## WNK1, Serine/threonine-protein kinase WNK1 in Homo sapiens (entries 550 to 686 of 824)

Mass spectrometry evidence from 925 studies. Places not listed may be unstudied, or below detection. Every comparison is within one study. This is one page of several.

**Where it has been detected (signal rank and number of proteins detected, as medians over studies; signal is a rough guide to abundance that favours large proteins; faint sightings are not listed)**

• Calu-3 cells: rank 4000 of 7400 (2 studies, 3800 to 4200)
• neurons: rank 3500 of 5800 (1 study)
• NCI-H292 cells: rank 3600 of 6000 (1 study)
• HMC3 cells: rank 4200 of 8100 (2 studies, 3800 to 4600)
• pancreatic stroma: rank 3400 of 5300 (1 study)
• colorectal cancer organoids: rank 3700 of 6200 (1 study)
• RCC4 cells: rank 3800 of 6300 (1 study)
• liver metastasis: rank 4000 of 7000 (1 study)
• pluripotent stem cells: rank 3600 of 5600 (1 study)
• prostate cancer organoids: rank 4100 of 7100 (1 study)
• CD4+ CAR-T cells: rank 3500 of 5100 (1 study)
• thoracic aorta: rank 4100 of 6800 (1 study)
• NCI-H2030 cells: rank 4000 of 6200 (1 study)
• peripheral blood AML blasts: rank 3800 of 5500 (1 study)
• mobilized peripheral blood CD34+ cells: rank 4600 of 8300 (1 study)
• leukemic stem/progenitor cells: rank 4500 of 7800 (1 study)
• fibroblasts (Homo sapiens with human cytomegalovirus): rank 4200 of 6600 (1 study)
• IMR-90 cells: rank 4500 of 7500 (1 study)
• skin tumor: rank 4200 of 6500 (1 study)
• exocrine pancreas parenchyma: rank 4000 of 5900 (1 study)
• jejunal enteroids: rank 4400 of 6700 (1 study)
• iPSC-derived midbrain dopaminergic neurons: rank 4400 of 6800 (2 studies, 3900 to 4900)
• OV231 cells: rank 4900 of 7200 (1 study)

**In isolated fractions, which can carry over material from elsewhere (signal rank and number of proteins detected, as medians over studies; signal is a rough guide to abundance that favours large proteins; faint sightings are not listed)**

• Huh7 cells, cytoplasm: rank 260 of 5700 (1 study)
• fibroblasts, cytosol (Homo sapiens with Murine respirovirus): rank 460 of 5900 (1 study)
• fibroblasts, cytosol: rank 480 of 6100 (1 study)
• red blood cells, membranes: rank 260 of 1100 (1 study)
• MCF10A cells, extracellular vesicles: rank 510 of 2100 (1 study)
• spinal cord, synaptoneurosomes: rank 840 of 5500 (1 study)
• cerebral cortex, synaptoneurosomes: rank 860 of 5400 (1 study)
• MDA-MB-231 cells, extracellular vesicles: rank 540 of 2000 (1 study)
• brain, sarkosyl-insoluble fraction: rank 600 of 2500 (1 study)
• hippocampus, lysis buffer extract: rank 800 of 4300 (1 study)
• hippocampus, RIPA buffer extract: rank 830 of 4200 (1 study)
• HEK293 cells, soluble fraction: rank 860 of 4300 (1 study)
• fibroblasts, organelles (Homo sapiens with Murine respirovirus): rank 1400 of 6700 (1 study)
• HBEC34-KT cells, culture medium: rank 1200 of 5000 (1 study)
• HEK293F cells, cytoplasm: rank 1400 of 5700 (1 study)
• LS1034 cells, culture medium: rank 1400 of 5700 (1 study)
• fibroblasts, organelles: rank 1500 of 6700 (1 study)
• HEK293T cells, microsomes: rank 1600 of 6400 (1 study)
• engineered vascular tissue, soluble extract: rank 2300 of 8100 (1 study)

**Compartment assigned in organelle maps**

• cytosol: HEK293 cells, SGBS preadipocytes, THP-1 cells, iPSC-CMs, A549 cells
• ribosome: Flp-In 293 cells

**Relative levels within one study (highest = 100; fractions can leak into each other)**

• SK-BR-3 cells 100, HCC1937 cells 85, HCC1187 cells 84, LCC2 cells 69, down to HCC1569 cells 53
• T47D cells 100, BT-20 cells 74, HCC1143 cells 64, SUM149PT cells 63, down to MCF7 cells 51
• MOLM-13 cells 100, HEL92.1.7 cells 89, MM6 cells 82, Mono-Mac-6 cells 74, down to MM1 cells 12
• SK-MEL-1 cells 100, A375 cells 27, G-361 cells 25, SK-MEL-3 cells 23, down to RPMI-7951 cells 15
• COR-L24 cells 100, TT cells 42, SU.86.86 cells 32, KYSE-270 cells 19
• U2OS cells 100, HEK293T cells 92, RPE1 cells 86, HCT116 cells 53
• Hep3B cells 100, HLF cells 70, HLE cells 67, HuH-1 cells 56, down to HepG2 cells 20
• LPS141 cells 100, Jurkat cells 83, SK-MEL-2 cells 71, BLM cells 61, down to NCI-H2030 cells 28
• PANC-1 cells 100, MIA PaCa-2 cells 81, Panc 10.05 cells 55, HPAC cells 52, down to AsPC-1 cells 21
• CaOV3 cells 100, A2780 cells 63, ES-2 cells 61, NIH:OVCAR-3 cells 51, down to SK-OV-3 cells 25
• bone marrow reticulocytes 100, reticulocytes 71, red blood cells 45
• fractions of neural stem cells: cytosol 100, whole 79, nucleus 27
• fractions of HEK293T cells: whole 100, microsomes 63, REEP5-positive ER membrane vesicles 45
• fractions of HEK293T cells: whole 100, microsomes 66, SEC61b-positive ER membrane vesicles 50

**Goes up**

• SARS-CoV-2 infection (24 h) vs mock, in human Calu-3 cells: 1.4x (n=3)
• 30 days of differentiation vs undifferentiated stem cells, in human neocortex-derived neuroepithelial stem cell cultures: 1.6x (n=3)
• 60 days of differentiation vs undifferentiated stem cells, in human neocortex-derived neuroepithelial stem cell cultures: 1.9x (n=3)
• 90 days of differentiation vs undifferentiated stem cells, in human neocortex-derived neuroepithelial stem cell cultures: 2.1x (n=3)
• 120 days of differentiation vs undifferentiated stem cells, in human neocortex-derived neuroepithelial stem cell cultures: 2.3x (n=2)
• orthochromatic stage vs polychromatophilic stage, in FACS-sorted erythroid cells from in vitro differentiation of human CD34+ hematopoietic stem and progenitor cells: 1.6x (n=4)
• Httex1 72Q-GFP vs GFP alone, in urea-soluble insoluble fraction of human HEK293 cells transfected with huntingtin exon 1 constructs: 5.3x (n=3)
• day 11 vs day 7 of culture, in human hematopoietic stem cells cultured ex vivo: 2.9x (n=4)
• two weeks vs one week in culture, untreated, in 3D spheroids of primary human hepatocytes: 2.2x (n=3)
• 25 µM mitragynine (24 h) vs DMSO vehicle, in human HT-29 colorectal adenocarcinoma cells: 2.7x (n=5)
• 50 µM mitragynine (24 h) vs DMSO vehicle, in human HT-29 colorectal adenocarcinoma cells: 2x (n=5)
• Ngn2-induced neurons (18 days) vs hiPSCs, in human hiPSC-derived Ngn2-induced neurons vs human hiPSCs: 1.8x (n=2)
• passage 0 vs day 17 of differentiation, in human induced pluripotent stem cells differentiated into keratinocytes in culture: 1.7x (n=5)
• hepatocellular carcinoma tumor vs adjacent non-tumor tissue, in liver tissue from patients with hepatocellular carcinoma: 1.7x (n=124)
• lymphocyte-rich hepatocellular carcinoma vs adjacent normal tissue, in formalin-fixed paraffin-embedded liver tissue from patients with hepatocellular carcinoma: 1.6x (n=13)
• radioresistant vs parental (radiosensitive), in human MDA-MB-231 triple-negative breast cancer cells: 1.6x (n=3)
• LPS (100 ng/ml, 4 h) vs unstimulated, in CD14+ monocytes purified from human peripheral blood and cultured 4 h in RPMI with 5% FCS: 2.2x (n=5)
• CAF-induced MDSC vs immature dendritic cells, in monocyte-derived myeloid cells from healthy human blood donors: 1.5x (n=3)
• leiomyosarcoma vs undifferentiated pleomorphic sarcoma, in formalin-fixed paraffin-embedded soft tissue sarcoma tumours from patients: 1.7x (n=10)
• synovial sarcoma vs undifferentiated pleomorphic sarcoma, in formalin-fixed paraffin-embedded soft tissue sarcoma tumours from patients: 3.3x (n=8)

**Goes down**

• actinomycin D + nutlin-3a vs untreated, in human A549 lung carcinoma cells (lysate): 2.4x (n=3)
• SARS-CoV-2 infection vs mock, in primary human brain astrocytes cultured from healthy cortical tissue: 1.5x (n=3)
• HIV-1 and SARS-CoV-2 co-infection vs mock, in primary human brain astrocytes cultured from healthy cortical tissue: 1.7x (n=3)
• adipogenic differentiation (14 days) vs undifferentiated, in human bone marrow-derived mesenchymal stromal cells expanded in culture: 2.2x (n=5)
• cortical organoids (IDMA medium) vs undifferentiated iPSCs, in 10-week cortical organoids differentiated from human induced pluripotent stem cells vs human induced pluripotent stem cells (UCLiOO017-A-1 line): 2.2x (n=3)
• cortical organoids (BrainPhys medium) vs undifferentiated iPSCs, in 10-week cortical organoids differentiated from human induced pluripotent stem cells vs human induced pluripotent stem cells (UCLiOO017-A-1 line): 3x (n=3)
• STIL vs FOXJ1-negative epithelium, in laser-microdissected epithelial cells from human fallopian tube lesions and high-grade serous carcinoma: 1.5x (n=8)
• MG132 vs DMSO in cysteine-free medium, in human HEK293T cells: 1.5x (n=4)
• PNPLA3-I148M vs wild-type PNPLA3, in human Hep3B hepatoma cells with endogenous PNPLA3 (HiBiT-tagged): 1.4x (n=8)
• PNPLA3-I148M vs wild-type PNPLA3, both treated with oleic acid for 16 h, in human Hep3B hepatoma cells with endogenous PNPLA3 (HiBiT-tagged): 1.4x (n=8)
• HCMV infection (72 h) vs mock, in wild-type cells, in human HFF-1 foreskin fibroblasts: 1.7x (n=4)
• HCMV infection (48 h) vs mock, in ZAP knockout cells, in human HFF-1 foreskin fibroblasts: 1.8x (n=4)
• HCMV infection (72 h) vs mock, in ZAP knockout cells, in human HFF-1 foreskin fibroblasts: 1.6x (n=4)
• venetoclax-azacitidine resistant subline vs parental, in human HL-60 acute myeloid leukemia cells: 1.6x (n=4)
• narciclasine (24 h) vs DMSO, in human HMC3 microglial cells: 1.6x (n=3)
• iPSC 201B7 vs parental dermal fibroblasts, in human induced pluripotent stem cells 201B7 vs human dermal fibroblasts HDF1388 in culture: quantified only in Fibroblasts (n=3)
• day 10 of neuronal differentiation vs undifferentiated iPSCs, in human KOLF2.1J iPSCs differentiated into neurons in culture: 1.6x (n=5)
• day 7 of differentiation vs day 0 iPSCs, in human Ff-I01 iPSCs differentiated into hepatocyte-like cells in 2D culture: 1.8x (n=3)
• day 11 of differentiation vs day 0 iPSCs, in human Ff-I01 iPSCs differentiated into hepatocyte-like cells in 2D culture: 1.4x (n=3)
• day 13 of differentiation vs day 0 iPSCs, in human Ff-I01 iPSCs differentiated into hepatocyte-like cells in 2D culture: 1.5x (n=3)
• day 17 of differentiation vs day 0 iPSCs, in human Ff-I01 iPSCs differentiated into hepatocyte-like cells in 2D culture: 1.7x (n=2)
• CTL019 CAR-T cells (3 days) vs no CAR-T cells, non-targeting control, in human JeKo-1 mantle cell lymphoma cells with CRISPR activation: 1.6x (n=3)
• differentiation day 3 (72 h) vs proliferating myoblasts (day -1), in immortalized human KM155C25 skeletal muscle satellite cells: 1.3x (n=3)
• long-term estrogen-deprived (LTED) vs parental, both serum-starved and unstimulated, in human MCF7 breast cancer cells: 1.7x (n=3)
• long-term estrogen-deprived (LTED) cells in their own estrogen-free medium vs parental cells in normal medium, in human MCF7 breast cancer cells: 1.5x (n=3)
• long-term estrogen deprivation vs parental regular medium, in human MCF7 breast cancer cells: 1.7x (n=3)
• 500 nM brequinar (7 days) vs DMSO, in human PaTu-8902 pancreatic cancer cells: 1.7x (n=3)
• 5 uM brequinar (7 days) vs DMSO, in human PaTu-8902 pancreatic cancer cells: 1.7x (n=3)
• FB23-2 (8 µM, 24 h) vs DMSO, in patient-derived SU-DIPGXIII diffuse midline glioma cells: quantified only in DMSO control (n=3)
• H2O2 (60 min) vs untreated, in chromatin fraction of human U2OS cells: quantified only in untreated (n=4)
• CKD stage 5 vs healthy controls, in urine of adult people: 4.3x (n=6)

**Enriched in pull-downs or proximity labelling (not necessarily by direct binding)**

• biotin labeling vs no biotin, both after bafilomycin A1 pretreatment, in streptavidin pull-downs from human cells expressing miniTurbo-OPTN-GFP: 22x (n=4)
• ADAR1 p150 EAA mutant bait vs GFP control bait, interferon treated, in tagged-bait pull-downs from human Flp-In T-REx 293 cells: quantified only in p150 EAA IFN (n=3)
• TurboID-PARP7 pull-down vs parental cells without TurboID, in streptavidin pull-downs of biotinylated proteins from human HAP1 cells: quantified only in TurboID-PARP7 (n=3)
• RNPS1 C-terminal deletion-TurboID vs NLS-TurboID control, in streptavidin pull-downs of biotinylated proteins from human HEK293 Flp-In T-REx cells expressing FLAG-TurboID constructs: quantified only in RNPS1 DelC (n=4)
• RNPS1 RRM-TurboID vs NLS-TurboID control, in streptavidin pull-downs of biotinylated proteins from human HEK293 Flp-In T-REx cells expressing FLAG-TurboID constructs: quantified only in RNPS1 RRM (n=4)
• EPOP C-terminal mutant pull-down vs GFP alone, in anti-FLAG pull-downs from human HEK293 cells stably expressing FLAG-HA-EPOP vs anti-FLAG pull-downs from human HEK293 cells stably expressing FLAG-HA-GFP: quantified only in EPOP Cterm mutant (n=4)
• TurboID-SCAPER pull-down vs untagged cells, both with combretastatin A4, in streptavidin pull-downs of biotinylated proteins from human Flp-In T-REx HEK293 cells: 2.3x (n=2)
• GFP-NRBP1 pull-down vs wild-type cells (no GFP), untreated, in anti-GFP pull-downs from human HEK293 cells: 2.6x (n=5, technical repeats)
• GFP-NRBP1 pull-down vs wild-type cells (no GFP), both treated with 0.5 M sorbitol for 30 min, in anti-GFP pull-downs from human HEK293 cells: 20x (n=5, technical repeats)
• anti-CCT3 IP vs mock IgG IP, cytoplasmic fraction, in pull-downs from the cytoplasmic fraction of DSP-crosslinked human HEK293-F cells: quantified only in cytoplasm CCT3 (n=4)
• GlcNAz labeling vs no GlcNAz, in GlcNAz click-chemistry pull-downs from human HEK293T cells: 14x (n=3)
• anti-TOMM20 antibody vs control IgG, in antibody-guided proximity-labeling pull-downs from human HEK293T cells: 5.5x (n=3)
• APEX2-SEC12 vs APEX2 alone, in parental cells, in human 293T cells expressing APEX2 alone or APEX2-tagged ER exit site components: quantified only in PAR SEC12 (n=4)
• APEX2-SEC13 vs APEX2 alone, in parental cells, in human 293T cells expressing APEX2 alone or APEX2-tagged ER exit site components: quantified only in PAR SEC13 (n=4)
• APEX2-SEC23B vs APEX2 alone, in parental cells, in human 293T cells expressing APEX2 alone or APEX2-tagged ER exit site components: quantified only in PAR SEC23B (n=4)
• APEX2-SEC24A vs APEX2 alone, in parental cells, in human 293T cells expressing APEX2 alone or APEX2-tagged ER exit site components: quantified only in PAR SEC24A (n=4); this study has 8 more such comparisons
• APEX2-HspB2 with equimolar HspB3 vs APEX2-NLS control, in streptavidin pull-downs of biotinylated proteins from human HEK293T cells: 5.1x (n=2)
• TRMT112-BirA* pull-down vs eGFP-BirA*, in BioID streptavidin pull-downs from human HEK293T cells: 4.8x (n=5)
• UltraID-MALT1 wild type vs UltraID-P2A-MALT1 control, in streptavidin pull-downs of biotin-labelled proteins from MALT1-knockout Jurkat cells reconstituted with UltraID constructs: 11x (n=3)
• IFNAR2-TurboID vs Lyn11-GFP-TurboID, no IFN-α2, in streptavidin pull-downs of biotinylated proteins from human MRC-5/hTERT lung fibroblasts expressing TurboID fusions: quantified only in IFNAR2 0 min (n=3)
• IFNAR2-TurboID vs Lyn11-GFP-TurboID, both with IFN-α2 for 20 min, in streptavidin pull-downs of biotinylated proteins from human MRC-5/hTERT lung fibroblasts expressing TurboID fusions: quantified only in IFNAR2 20 min (n=3)
• IFNAR2-TurboID vs Lyn11-GFP-TurboID, both with IFN-α2 for 60 min, in streptavidin pull-downs of biotinylated proteins from human MRC-5/hTERT lung fibroblasts expressing TurboID fusions: quantified only in IFNAR2 60 min (n=3)
• BirA-KINDLIN3 vs wild type, both with biotin, in streptavidin pull-downs from human NB4 promyelocytic leukemia cells differentiated with ATRA for 7 days: quantified only in BirA-KINDLIN3 + biotin (n=3)
• miniTurbo-mCherry-p62 proximity labelling vs mCherry-p62 without miniTurbo, in streptavidin pull-downs of biotinylated proteins from human RPE1 cells stably expressing mCherry-p62: 2.3x (n=4)

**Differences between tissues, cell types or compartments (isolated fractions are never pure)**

• embryonal carcinoma cells vs foreskin fibroblasts, in Homo sapiens: 1.8x higher (n=3)
• nucleus vs cytosol, resting cells, in Homo sapiens CD4+ T cells: 3.7x lower (n=3)
• membrane/organelle fraction vs cytosol, resting cells, in Homo sapiens CD4+ T cells: 2.5x lower (n=3)